# LOC_Os03g59360 Os03g0808300 protein in Oryza sativa [Q84M49]

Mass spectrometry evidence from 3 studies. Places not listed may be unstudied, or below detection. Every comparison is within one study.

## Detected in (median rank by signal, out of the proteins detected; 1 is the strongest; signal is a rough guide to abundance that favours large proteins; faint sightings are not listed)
- leaf (Oryza sativa with Magnaporthe oryzae) [#830 of 2300 (1 study)]
- leaf [#2300 of 4500 (2 studies, 2000 to 2600)]
- shoot [#2400 of 4300 (1 study)]
- shoot (Oryza sativa with Rhizoctonia solani) [#2500 of 4300 (1 study)]

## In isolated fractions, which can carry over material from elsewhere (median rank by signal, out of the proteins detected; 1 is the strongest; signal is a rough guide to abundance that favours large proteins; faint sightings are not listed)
- shoot, extracellular vesicles [#940 of 3900 (1 study)]
- shoot, extracellular vesicles (Oryza sativa with Rhizoctonia solani) [#910 of 3300 (1 study)]